Cldn2 Claudin-2 in Mus musculus

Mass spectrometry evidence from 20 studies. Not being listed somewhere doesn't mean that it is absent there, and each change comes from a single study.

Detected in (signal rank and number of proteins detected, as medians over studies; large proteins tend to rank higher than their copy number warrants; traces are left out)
* pancreatic cancer cells | #3200 of 7100 (1 study)
* colon epithelial cells | #2900 of 4700 (1 study)
* kidney | #3600 of 7000 (6 studies, 2300 to 5300)
* intestinal organoids | #3200 of 5300 (2 studies, 3100 to 3200)
* sperm | #2800 of 4200 (1 study)
* brain | #4300 of 7400 (1 study)
* brain endothelial cells | #4400 of 7200 (1 study)
* intestinal epithelial cells | #4700 of 7300 (1 study)
* colon | #5500 of 9400 (2 studies, 4900 to 6200)

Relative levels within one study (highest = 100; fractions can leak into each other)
* skeletal muscle 100, kidney 13, brain 12, large intestine 5

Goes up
* 24 h starvation vs untreated — cultured Kras-driven mouse cancer cells (PMXS vector control line) — 1.3× (n=3)
* 4 weeks vs 1 week of age — kidney of C57BL/6J mice — 1.6× (n=10)
* advanced NASH (fibrotic) vs normal — liver of mice — 2.3× (n=8)

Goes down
* C. rodentium-attached vs non-attached cells, wild-type infection at 6 dpi — EpCAM+ colonic epithelial cells sorted from distal colon of C57BL/6 mice — 1.8× (n=3)
* unilateral ureteral obstruction vs sham operation — kidney of adult mice — quantified only in Sham (n=5)
* liver-specific Uox knockout vs control — kidney of mice with hepatocyte-specific Uox deletion and control mice — 1.6× (n=6)

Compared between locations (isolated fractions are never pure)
* Lgr5-high cells vs Lgr5-low cells — Mus musculus — 1.7× higher (n=12)

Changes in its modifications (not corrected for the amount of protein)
* Y195 phosphotyrosine (O88552): Fgfr2 lacking exon 18 vs full-length Fgfr2 — mouse NMuMG mammary epithelial cells stably expressing the indicated construct — 5.5× lower (n=3)
* Y198 phosphotyrosine (O88552): Fgfr2 lacking exon 18 vs full-length Fgfr2 — mouse NMuMG mammary epithelial cells stably expressing the indicated construct — 3× lower (n=3)